== Arabidopsis thaliana DAPB3 – Dihydrodipicolinate reductase-like protein CRR1, chloroplastic ==

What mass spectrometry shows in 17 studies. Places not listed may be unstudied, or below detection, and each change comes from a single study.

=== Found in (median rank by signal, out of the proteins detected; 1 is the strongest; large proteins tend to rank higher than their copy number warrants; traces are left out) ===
• whole plant — #1900 of 4600 (3 studies, 1800 to 4600)
• shoot — #2300 of 6000 (3 studies, 1500 to 3600)
• leaf — #1900 of 3200 (2 studies, 1700 to 2100)
• seedling — #2700 of 6300 (3 studies, 2400 to 2900)
• rosette — #2200 of 3800 (3 studies, 1700 to 2500)

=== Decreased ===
• 150 mM NaCl for 2 days vs untreated, in Col-0, in seedlings of Arabidopsis thaliana Col-0: 2.1-fold (n=3)
• var1-1 mutant vs wild type, under cold stress at 12 °C, in whole Arabidopsis thaliana plants: 2.5-fold (n=3)
• nitrogen starvation vs control with nitrogen, in atg5 knockout, in Arabidopsis thaliana plants: 3.7-fold (n=4)